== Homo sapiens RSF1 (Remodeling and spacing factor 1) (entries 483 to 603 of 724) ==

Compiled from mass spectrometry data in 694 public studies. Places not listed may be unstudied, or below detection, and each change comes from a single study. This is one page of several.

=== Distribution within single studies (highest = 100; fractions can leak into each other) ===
  induced pluripotent stem cells 100, iPSC-derived endothelial cells 21, HUVEC 16
  white adipose tissue 100
  SK-MEL-147 cells 100, BLM cells 91, K562 cells 90, NCI-H1975 cells 86, down to Jurkat cells 36
  SW1990 cells 100, PANC-1 cells 96, MIA PaCa-2 cells 62, HPAC cells 56, down to Panc 10.05 cells 22
  HLF cells 100, SNU-182 cells 99, SNU-387 cells 95, HLE cells 90, down to PH5CM-LTb1 cells 44
  NCI-H23 cells culture medium 100, NCI-H1437 cells culture medium 41, NCI-H1975 cells culture medium 22
  NIH:OVCAR-3 cells 100, A2780 cells 19, KURAMOCHI cells 13, IGROV1 cells 13, down to JHOC-5 cells 6
  fractions of neural stem cells: nucleus 100, whole 3, cytosol 3
  MOLM-16 cells 100, K562 cells 85, NOMO-1 cells 39

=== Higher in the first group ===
  human A549 cells | NS1 G184R vs NS1 G184 virus (dsRNA-binding mutant, F103/M106 background) | 1.7× (n=6)
  human cerebral organoids derived from stem cells | day 25 vs day 0 of differentiation | 1.4× (n=4)
  human HCT116 colorectal cancer cells | CSC-enriched spheroids in serum-free 3D culture vs adherent parental cells in serum-containing medium | 5.9× (n=3)
  human HFF-1 foreskin fibroblasts | HCMV infection (72 h) vs mock, in wild-type cells | 1.6× (n=4)
  human HT-29 colorectal adenocarcinoma cells | 25 µM mitragynine (24 h) vs DMSO vehicle | 1.9× (n=5)
  human HT-29 colorectal adenocarcinoma cells | 50 µM mitragynine (24 h) vs DMSO vehicle | 2.1× (n=5)
  human induced pluripotent stem cells 201B7 vs human dermal fibroblasts HDF1388 in culture | iPSC 201B7 vs parental dermal fibroblasts | 4× (n=3)
  human NGN3-inducible iPSC-derived neurons (NGN3m line) differentiated in culture | day 5 vs day 0 of doxycycline-induced NGN3 differentiation | 1.5× (n=3)
  early-stage non-small cell lung cancer tumours | large cell neuroendocrine carcinoma vs adenocarcinoma | 1.5× (n=10)
  primary human myotubes differentiated in culture from skeletal muscle myoblasts in serum-free medium | day 10 vs day 1 of differentiation, without IGF1 | 1.5× (n=4)
  3D neural stem cell spheroids derived from human SBAD2 iPSCs by neural induction vs human SBAD2 induced pluripotent stem cells | day 21 neural stem cells vs day 0 iPSCs | 1.8× (n=5)
  human PaTu-8902 pancreatic cancer cells | 5 uM brequinar (7 days) vs DMSO | 1.4× (n=3)
  human SW620 colorectal cancer cells | oxaliplatin vs untreated, both with OGT knockdown | 2× (n=3)

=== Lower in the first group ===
  human 22Rv1 prostate cancer cells vs human RWPE-1 benign prostate epithelial cells | 22Rv1 prostate cancer cells vs benign RWPE-1 cells, both in MEM | quantified only in RWPE-1 MEM (n=3)
  human A1847 ovarian cancer cells | dBET6-resistant vs parental | 1.7× (n=4)
  human A1847 ovarian cancer cells | thalidomide-degrader-resistant vs parental | 1.6× (n=4)
  human acute myeloid leukaemia cells | TGS1 knockdown vs control shRNA | 1.6× (n=3)
  human cerebral organoids derived from stem cells | day 120 vs day 0 of differentiation | 1.4× (n=4)
  differentiated epithelial cells of human colon organoids grown in vitro vs stem cells of human colon organoids grown in vitro | differentiated cells vs stem cells | 1.6× (n=3)
  10-week cortical organoids differentiated from human induced pluripotent stem cells vs human induced pluripotent stem cells (UCLiOO017-A-1 line) | cortical organoids (IDMA medium) vs undifferentiated iPSCs | 2.9× (n=3)
  10-week cortical organoids differentiated from human induced pluripotent stem cells vs human induced pluripotent stem cells (UCLiOO017-A-1 line) | cortical organoids (BrainPhys medium) vs undifferentiated iPSCs | 11× (n=3)
  cultured human cells | STM METTL3 inhibitor vs DMSO | 1.4× (n=4)
  human neocortex-derived neuroepithelial stem cell cultures | 60 days of differentiation vs undifferentiated stem cells | 1.9× (n=3)
  human neocortex-derived neuroepithelial stem cell cultures | 120 days of differentiation vs undifferentiated stem cells | 1.5× (n=2)
  human HCT116 colorectal cancer cells | BRG1 knockout after 8 months vs early time point | 1.3× (n=2)
  urea-soluble insoluble fraction of human HEK293 cells transfected with huntingtin exon 1 constructs | Httex1 72Q-GFP vs GFP alone | 1.8× (n=3)
  human hTERT RPE-1 retinal pigment epithelial cells | ionizing radiation-induced senescence vs proliferating cells | 1.6× (n=4)
  proliferative early-passage human IMR90 lung fibroblasts | Inflachromene (5 days) vs untreated | 1.6× (n=3)
  human hiPSC-derived Ngn2-induced neurons vs human hiPSCs | Ngn2-induced neurons (18 days) vs hiPSCs | 2× (n=2)
  H9 human embryonic stem cells differentiating into induced neurons by NGN2 induction | day 2 vs day 0 of neuronal differentiation | 1.7× (n=2)
  H9 human embryonic stem cells differentiating into induced neurons by NGN2 induction | day 4 vs day 0 of neuronal differentiation | 1.7× (n=2)
  H9 human embryonic stem cells differentiating into induced neurons by NGN2 induction | day 6 vs day 0 of neuronal differentiation | 1.3× (n=2)
  human iPSC-derived cells carrying doxycycline-inducible NGN2, cultured feeder-free | day 7 of neuronal induction vs undifferentiated iPSCs | 1.7× (n=3)
  human iPSC-derived cells carrying doxycycline-inducible NGN2, cultured feeder-free | day 14 of neuronal induction vs undifferentiated iPSCs | 2× (n=3)
  human iPSC-derived cardiomyocytes | day 60 vs day 5 of maturation, cTnC D65A mutant | 9.3× (n=3)
  human iPSC-derived endothelial cells vs human induced pluripotent stem cells | iPSC-derived endothelial cells (day 21) vs undifferentiated iPSCs | 4.3× (n=3)
  human KOLF2.1J iPSCs differentiated into neurons in culture | day 10 of neuronal differentiation vs undifferentiated iPSCs | 1.7× (n=5)
  human KOLF2.1J iPSCs differentiated into neurons in culture | day 14 of neuronal differentiation vs undifferentiated iPSCs | 2.2× (n=5)
  human KOLF2.1J iPSCs differentiated into neurons in culture | day 21 of neuronal differentiation vs undifferentiated iPSCs | 2.5× (n=5)
  human KOLF2.1J iPSCs differentiated into neurons in culture | day 28 of neuronal differentiation vs undifferentiated iPSCs | 2.3× (n=5)
  human Ff-I01 iPSCs differentiated into hepatocyte-like cells in 2D culture | day 4 of differentiation vs day 0 iPSCs | 1.7× (n=2)
  human Ff-I01 iPSCs differentiated into hepatocyte-like cells in 2D culture | day 9 of differentiation vs day 0 iPSCs | 1.4× (n=3)
  human Ff-I01 iPSCs differentiated into hepatocyte-like cells in 2D culture | day 11 of differentiation vs day 0 iPSCs | 1.4× (n=3)
  human Ff-I01 iPSCs differentiated into hepatocyte-like cells in 2D culture | day 13 of differentiation vs day 0 iPSCs | 1.8× (n=3); this study has 2 more such comparisons
  NP-40-soluble proteins of human K562 cells | heat shock (1 h recovery) vs mock shock | 2× (n=3)
  NP-40-soluble proteins of human K562 cells | heat shock (2 h recovery) vs mock shock | 1.8× (n=3)
  human MDA-MB-231 breast cancer cells | palbociclib (7 days) vs DMSO, in serum-containing medium | 1.4× (n=2)
  human MDA-MB-231 breast cancer cells | palbociclib (7 days) vs DMSO, serum-free medium for the last 24 h | 1.5× (n=3)
  primary human myotubes differentiated in culture from skeletal muscle myoblasts in serum-free medium | IGF1 supplementation vs none, day 10 of differentiation | 1.5× (n=4)
  iPSC-derived neural stem cells from human donors | 3D neurosphere culture vs 2D monolayer culture | 1.4× (n=5)
  human high-grade serous ovarian cancer cells | BCL2 inhibitor (72 h) vs DMSO | 2.6× (n=3)
  human ReNcell neural stem cells differentiated into neurons | day 18 vs day 0 of neuronal induction, 2D culture | 1.4× (n=2)
  human ReNcell neural stem cells differentiated into neurons | day 8 vs day 0 of neuronal induction, 3D culture | 1.5× (n=2)
  human ReNcell neural stem cells differentiated into neurons | day 18 vs day 0 of neuronal induction, 3D culture | 1.7× (n=2)
  in vitro differentiated human SGBS adipocytes | 10 µM TBBPA vs DMSO (4 days) | quantified only in DMSO 4 days (n=4)
  human SKOV3 ovarian cancer cells | PIK3R2 siRNA vs nonspecific siRNA | 1.6× (n=3)
  formalin-fixed paraffin-embedded soft tissue sarcoma tumours from patients | leiomyosarcoma vs undifferentiated pleomorphic sarcoma | 1.5× (n=10)
  tissue-engineered human veins | reconditioning with whole blood vs decellularized | 1.4× (n=15)
  human WI-38 fibroblast cells | aging vs control | 1.8×

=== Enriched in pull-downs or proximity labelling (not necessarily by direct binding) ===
  anti-HA pull-downs from human A549 cells expressing HA-tagged viral proteins | HA-SARS-CoV ORF9b pull-down vs control pull-down | 2.1× (n=4)
  streptavidin pull-downs of biotinylated proteins from fixed human cultured cells | XIST RNA FISH+ labeling vs control | 2.3× (n=3)
  anti-FLAG pull-downs from human DU145 cells | SpCas9-Flag pull-down vs negative control pull-down | 9.1× (n=3)
  anti-EED pull-downs from human fibroblasts vs anti-IgG pull-downs from human fibroblasts | EED pull-down vs IgG control, cycling cells | 2.8× (n=3)
  anti-GFP pull-downs from human HCT116 cells | UTP4-GFP pull-down vs control | 8.1× (n=3)
  anti-GFP pull-downs from human HCT116 cells | TSR1-GFP pull-down vs untagged control | 4× (n=3)
  APEX2 proximity-labelling streptavidin pull-downs from human HEK293 Flp-In T-REx cells | APEX2-ULK1 vs APEX2 alone, both with non-targeting siRNA | quantified only in APEX2-ULK1, control siRNA (n=3)
  streptavidin pull-downs of biotinylated proteins from human HEK293T cells | N-terminal BirA-PAX3-FOXO1 proximity labelling vs BirA alone | 2.3× (n=4)
  native mononucleosome chromatin immunoprecipitates from human HEK293T cells | VPS72 antibody IP vs GFP antibody IP | 5.8× (n=2)
  anti-GATA4 pull-downs from nuclear extracts of human iPSC-derived cardiac progenitors | anti-GATA4 pull-down from wild-type vs GATA4-knockout cells | 6.7× (n=3)
  streptavidin pull-downs after antibody-targeted ProtA-Turbo biotinylation in human MCF7 cells | H3K9me3-targeted ProtA-Turbo vs IgG-targeted control | 2.5× (n=3)
  His6-tagged bait pull-downs on m-IMAC columns from human MCF-7 cell lysate | His6-Max pull-down vs His6-GFP control pull-down | 3.3× (n=3, technical repeats)
  streptavidin pull-downs of biotinylated proteins from human MRC-5/hTERT lung fibroblasts expressing TurboID fusions | IRF9-TurboID vs TurboID-GFP, both with IFN-α2 for 20 min | quantified only in IRF9 20 min (n=3)
  anti-EdU/streptavidin pull-downs of repaired chromatin from hTert-immortalised human skin fibroblasts | UVC-irradiated EdU-labelled vs UVC-irradiated unlabelled | 6.3× (n=3)
  anti-GFP pull-downs from human U2OS cells | GFP-TPX2 pull-down vs GFP alone | quantified only in GFP-TPX2 (n=3)
  immunoprecipitates from human U2OS cells | anti-SUMO2/3 IP vs control IgG IP, in wild-type cells | quantified only in WT SUMO2/3 IP (n=3)
  immunoprecipitates from human U2OS cells | anti-SUMO2/3 IP vs control IgG IP, in SENP3 knockout cells | quantified only in KO SUMO2/3 IP (n=3)
  APEX2 proximity-labelling streptavidin pull-downs from human U2OS Flp-In T-REx cells expressing mitochondria-anchored FRB-FIS1 | APEX2-ULK1 wild type vs APEX2 alone, both tethered to mitochondria | quantified only in ULK1 wild-type (n=3)
  RIME chromatin pull-downs from human VCaP cells | SUMO2/3 pull-down vs IgG control pull-down, vehicle-treated | quantified only in SUMO DMSO vehicle (n=3)

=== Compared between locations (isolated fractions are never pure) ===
  Homo sapiens | blood outgrowth endothelial cells vs umbilical vein endothelial cells, both untreated | 1.5× lower (n=3)
  Homo sapiens CD4+ T cells | nucleus vs cytosol, resting cells | 5.8× higher (n=3)
  Homo sapiens cultured cells | nucleus vs cytoplasm in mock-infected cells | quantified only in mock nucleus (n=4)
  Homo sapiens | fibroblasts vs iPSCs | 1.6× lower (n=3)
  Homo sapiens | foreskin fibroblasts vs H9 embryonic stem cells | 1.5× lower (n=3)
  Homo sapiens | foreskin fibroblasts vs HS980 embryonic stem cells | 1.6× lower (n=3)
  Homo sapiens foreskin fibroblasts | nuclear vs cytoplasmic fraction, mock-infected | 39× higher (n=3)
  Homo sapiens HEK293F cells | nuclear fraction vs cytoplasmic fraction | quantified only in nucleus input (n=4)
  human HEK293T cells expressing cleavable epitope-tagged SEC61b | microsomes vs cell lysate | 2.1× lower (n=3)
  Homo sapiens | HUVECs vs iPSCs | 5.7× lower (n=3)
  Homo sapiens iPSC-derived cortical neurons | neurites vs somata, wild-type ZNF804A | 2.4× lower (n=5)
  Homo sapiens | KURAMOCHI vs NIHOVCAR3 cells | 7.8× lower (n=6)
  sorted cells of the IDH1-mutant astrocytoma-derived line LGG275 after growth factor withdrawal | CD44-negative GLAST-negative oligodendrocyte-like cells vs CD44-positive GLAST-positive astrocyte-like cells | 1.7× higher (n=3)
  human neural stem cells | nucleus vs whole cell input | 33× higher (n=4)
  human neural stem cells | nucleus vs cytosol | 36× higher (n=4)

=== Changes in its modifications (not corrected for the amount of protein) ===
  K215 ubiquitylation (diGly remnant) (Q96T23): human HAP1 cells | azacytidine (4 h) vs cytidine (4 h) | 5.5× lower (n=3)
  K277 acetylation (Q96T23): human HAP1 cells | MS-275 (3 µM, 24 h) vs untreated | 1.5× lower (n=3)
  K366 acetylation (Q96T23): human HAP1 cells | MS-275 (3 µM, 24 h) vs untreated | 1.5× lower (n=3)
  K381 acetylation (Q96T23): human HAP1 cells | MS-275 (3 µM, 24 h) vs untreated | 1.3× higher (n=3)
  K400 acetylation (Q96T23): human HAP1 cells | MS-275 (3 µM, 24 h) vs untreated | 1.5× lower (n=3)
  K565 acetylation (Q96T23): human HAP1 cells | MS-275 (3 µM, 24 h) vs untreated | 1.3× lower (n=3)
  K645 acetylation (Q96T23): human HAP1 cells | MS-275 (3 µM, 24 h) vs untreated | 1.4× lower (n=3)
  K662 acetylation (Q96T23): human HAP1 cells | MS-275 (3 µM, 6 h) vs untreated | 1.3× lower (n=3)
  K662 acetylation (Q96T23): human HAP1 cells | MS-275 (3 µM, 24 h) vs untreated | 1.8× lower (n=3)
  K828 acetylation (Q96T23): human HAP1 cells | MS-275 (3 µM, 6 h) vs untreated | 1.4× lower (n=3)
  K828 acetylation (Q96T23): human HAP1 cells | MS-275 (3 µM, 24 h) vs untreated | 1.5× lower (n=3)
  S1064 phosphorylation (Q96T23): human PANC-1 pancreatic carcinoma cells | vvDD-IL2 vaccinia virus infection vs mock | 1.4× lower (n=4)
  S1098 phosphorylation (Q96T23): human U2OS cells | longdaysin (10 µM, 48 h) vs DMSO | 1.5× higher (n=3)
  S1221 and/or S1223 and/or S1226 phosphorylation (Q96T23): human 59M ovarian cancer cells | CT45 siRNA vs control siRNA, untreated | 1.8× higher (n=4)
  S1245 phosphorylation (Q96T23): human HaCaT cells | 10% serum (10 min) vs untreated | 4.6× higher (n=4)
  S1245 phosphorylation (Q96T23): human PANC-1 pancreatic carcinoma cells | vvDD-IL2 vaccinia virus infection vs mock | 1.5× lower (n=4)
  S1245 phosphorylation (Q96T23): human RPE1 epithelial cells | DYRK1B-SFB overexpression (doxycycline, 36 h) vs DYRK1B control line | 2.2× higher (n=2)
  S1258 phosphorylation (Q96T23): human pluripotent stem cells differentiating into cerebral organoids | 4 days vs 0 min of differentiation | 2.5× higher (n=4)
  S1277 phosphorylation (Q96T23): human retinal pigment epithelial cells | USP7 inhibitor (2 h) vs untreated | 1.5× lower (n=3)